# Pseudomonas putida LexA repressor 1 (lexA1)

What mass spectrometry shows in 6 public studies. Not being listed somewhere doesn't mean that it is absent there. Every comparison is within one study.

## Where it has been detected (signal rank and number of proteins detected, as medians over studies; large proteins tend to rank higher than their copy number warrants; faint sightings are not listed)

• cultured cells; rank 1600 of 2600 (4 studies, 1500 to 2100)

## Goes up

• L-malate added to D-alanine vs D-alanine alone — engineered Pseudomonas putida KT2440 strain grown in M9 minimal medium — 3.2-fold (n=3)

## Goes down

• isoprenol vs no isoprenol — Pseudomonas putida KT2440 strain HGL0500 cultured in M9 glucose medium — quantified only in 0500 no isoprenol (n=3)